# gyrA (DNA gyrase subunit A), Bordetella pertussis

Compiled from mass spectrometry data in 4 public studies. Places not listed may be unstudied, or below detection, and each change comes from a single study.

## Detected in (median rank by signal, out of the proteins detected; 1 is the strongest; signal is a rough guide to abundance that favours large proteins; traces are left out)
  cultured cells — #350 of 1500 (4 studies, 80 to 690)

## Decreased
  hfq deletion vs wild type, both in iron-replete medium [Bordetella pertussis Tohama I cultured in Steiner-Scholte medium]: 3.4-fold (n=4)
  iron-depleted vs iron-replete medium, wild type [Bordetella pertussis Tohama I cultured in Steiner-Scholte medium]: 3-fold (n=4)